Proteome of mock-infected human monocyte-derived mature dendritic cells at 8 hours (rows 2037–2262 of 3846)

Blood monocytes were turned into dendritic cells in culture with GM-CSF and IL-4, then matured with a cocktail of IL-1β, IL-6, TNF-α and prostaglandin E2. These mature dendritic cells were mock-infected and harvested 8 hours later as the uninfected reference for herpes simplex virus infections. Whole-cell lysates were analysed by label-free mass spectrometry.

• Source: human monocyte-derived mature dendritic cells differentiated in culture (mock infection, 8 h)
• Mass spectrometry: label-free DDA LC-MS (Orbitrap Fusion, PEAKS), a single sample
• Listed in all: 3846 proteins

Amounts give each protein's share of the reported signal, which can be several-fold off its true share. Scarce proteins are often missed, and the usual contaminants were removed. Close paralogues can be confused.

symbol	amount (ppm)
H2AC21	40
ITGAL	40
PTGES2	40
SNX4	40
NUP155	40
CDIPT	40
TIA1	40
PHF5A	40
DHCR7	40
ABHD6	40
ARMT1	40
TYK2	40
SMARCD2	40
SLC12A9	40
RAB30	40
RAVER1	40
NRAS	39
NUP62	39
DCTN4	39
PRKAA2	39
OPA1	39
TRAPPC2L	39
SAFB	39
CYP20A1	39
CHID1	39
TDRD7	39
RNF114	39
SRRM1	39
SYNPO	39
CD1C	39
CDK2	39
PMPCB	39
LSS	39
EMC2	39
TNPO2	38
CLPB	38
HDAC1	38
USP4	38
UBASH3B	38
PTPRA	38
RAPH1	38
GLRX5	38
RABGGTB	38
ECHDC1	38
UBXN1	38
PRPF4	38
ADAM9	38
UNC45A	38
FGD2	38
PANK4	38
CRELD2	38
PSMB5	38
AGO2	38
FDX1	38
POGLUT1	37
HTT	37
PRPF40A	37
IGBP1	37
TXNRD2	37
NT5DC1	37
NDUFA13	37
UFC1	37
PIP4K2C	37
FTL	37
FXR1	37
TRMT112	37
DGKA	37
SEPT10	37
TIMM50	37
LANCL1	37
GBF1	36
PMPCA	36
TMED4	36
NDUFS7	36
AHCTF1	36
CBX5	36
GPS1	36
UBE2G2	36
UBTF	36
ACAD9	36
CLMN	36
GSTZ1	36
SMARCB1	36
DNAJC13	36
SIGLEC7	36
PREB	36
SNF8	36
CALU	36
MMGT1	36
ROCK2	36
PDPK1	36
LNPEP	36
AAGAB	36
NUBP2	36
CORO7	36
HERC4	36
DRG1	36
PCYOX1	36
NPEPL1	36
GCLM	35
NADK2	35
MTA2	35
MCFD2	35
PNN	35
ARFGEF2	35
SIPA1L1	35
RER1	35
EMC8	35
PAFAH1B3	35
RAE1	35
SDSL	35
ANTXR2	35
PTPN23	35
COPS8	35
ANKRD13A	35
GOLM2	35
PTPN7	35
CHMP6	35
FAM50A	35
ACOT2	34
USP14	34
NCBP2	34
TIMM8A	34
NDUFS6	34
RAB3GAP1	34
SLIRP	34
RCC1	34
PIK3CA	34
LPCAT3	34
COASY	34
SLC30A7	34
ATP6AP1	34
FTH1	34
ARAP1	34
LRCH4	34
KPNA6	34
MCMBP	34
ATP2B1	34
NDE1	34
TBC1D4	34
BORCS8	34
SYMPK	34
FAM136A	34
POLDIP3	34
COA6	34
NFYA	34
PRKAA1	34
UBQLN2	34
NDUFB3	34
UBXN6	34
SCAMP1	33
IGF2BP2	33
TUBA4A	33
CCDC88B	33
RIT1	33
PRPSAP1	33
NLRC4	33
NASP	33
BORCS6	33
YIPF5	33
GTF2I	33
DNAJC5	33
LARP1	33
OXCT1	33
MIEN1	33
RAB34	33
WASHC4	33
NDUFA12	33
RAPGEF1	33
TST	33
ARFGAP2	33
TIPRL	33
SETD3	33
DTYMK	33
VPS26C	33
PAIP2	32
SLC5A6	32
YY1	32
MRPL50	32
MTMR14	32
PIK3R5	32
SEMA4A	32
CDK5RAP3	32
LEMD2	32
YTHDF3	32
MYG1	32
ATP2B3	32
INPPL1	32
CLCC1	32
STING1	32
DOHH	32
SERINC1	32
SON	32
CUL3	32
SUPT5H	32
CCDC93	32
VTI1A	32
NFKBIB	32
IPO9	32
RMDN1	32
SEC16A	32
PRPF6	32
CYFIP2	31
SKIC2	31
POLR2C	31
RTCA	31
MTREX	31
MPC2	31
TRAPPC8	31
PDS5B	31
CD209	31
KIFBP	31
RABL6	31
DNAJB1	31
CHD4	31
NFU1	31
RTN1	31
TPR	31
STX8	31
RIPK3	31
IRF9	31
SBF1	31
WDR11	31
SYAP1	31
ANKLE2	31
TEX264	31